# PFP-BETA, Pyrophosphate--fructose 6-phosphate 1-phosphotransferase subunit beta in Hordeum vulgare

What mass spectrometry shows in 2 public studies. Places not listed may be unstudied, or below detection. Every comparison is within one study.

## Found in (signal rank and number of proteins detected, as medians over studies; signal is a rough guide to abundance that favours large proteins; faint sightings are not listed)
- root: rank 170 of 1900 (1 study)
- shoot: rank 230 of 1800 (1 study)
- root tip: rank 560 of 3900 (1 study)

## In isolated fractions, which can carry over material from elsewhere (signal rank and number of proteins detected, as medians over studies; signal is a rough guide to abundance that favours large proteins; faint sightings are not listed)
- root tip, chromosomes: rank 420 of 3400 (1 study)
- root tip, chromosome-depleted fraction: rank 480 of 4200 (1 study)